## Caenorhabditis elegans endu-2, ENDonuclease, poly(U) specific

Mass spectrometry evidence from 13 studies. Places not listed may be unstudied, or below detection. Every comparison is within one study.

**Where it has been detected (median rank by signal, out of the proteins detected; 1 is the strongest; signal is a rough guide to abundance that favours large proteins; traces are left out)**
- intestine [no. 520 of 2100 (1 study)]
- young adult [no. 1600 of 5200 (2 studies, 1200 to 2000)]
- whole animal [no. 2200 of 5200 (2 studies, 2000 to 2400)]
- gonad [no. 1600 of 2700 (1 study)]
- whole body [no. 2300 of 5100 (3 studies, 2200 to 2800)]

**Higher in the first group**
- UV-B (60 mJ/cm2, 6 h) vs mock treatment [whole L1 larvae of Caenorhabditis elegans (wild type N2)]: 1.5× (n=5)
- UV-B (60 mJ/cm2, 6 h) vs mock treatment [whole L1 larvae of Caenorhabditis elegans lin-52(n771) mutants]: 1.5× (n=5)
- urolithin A vs untreated [whole wild-type Caenorhabditis elegans nematodes]: 2.9× (n=3)
- vhl-1(ok161) mutant vs wild type [young adult Caenorhabditis elegans worms]: 35× (n=3)
- metformin (100 mM) vs untreated, in wild-type worms [whole wild-type Caenorhabditis elegans worms grown on E. coli]: 1.6× (n=3)

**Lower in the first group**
- ufd-3 mutant vs wild type [whole Caenorhabditis elegans worms]: 1.7× (n=3)

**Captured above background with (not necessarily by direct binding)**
- ENDU-2::EGFP pull-down vs control pull-down [anti-GFP immunoprecipitates from Caenorhabditis elegans animals]: quantified only in ENDU-2 IP (n=2)

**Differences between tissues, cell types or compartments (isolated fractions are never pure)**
- gonad vs intestine, tissue pooled from five worms [Caenorhabditis elegans]: 31× lower (n=4)
- gonad vs intestine [Caenorhabditis elegans]: 23× lower (n=3)